# Mycobacterium tuberculosis Mce-family protein Mce1B (mce1B)

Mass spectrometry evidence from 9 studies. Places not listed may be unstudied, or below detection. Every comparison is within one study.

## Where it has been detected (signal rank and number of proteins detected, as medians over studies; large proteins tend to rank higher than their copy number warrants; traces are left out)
- cultured cells: no. 640 of 2100 (9 studies, middle half 270 to 830)

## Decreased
- corramycin (0.125x MIC, 5 d) vs DMSO — Mycobacterium tuberculosis H37Ra cells grown in 7H9 medium with OADC — 1.6-fold (n=4)
- acid stress pH 4.5 vs pH 6.5 — cell lysate of Mycobacterium tuberculosis clinical isolate S169 cultures — 1.7-fold (n=3)
- streptomycin and telaprevir vs streptomycin alone — cell pellets of Mycobacterium tuberculosis cultures — 1.6-fold (n=3)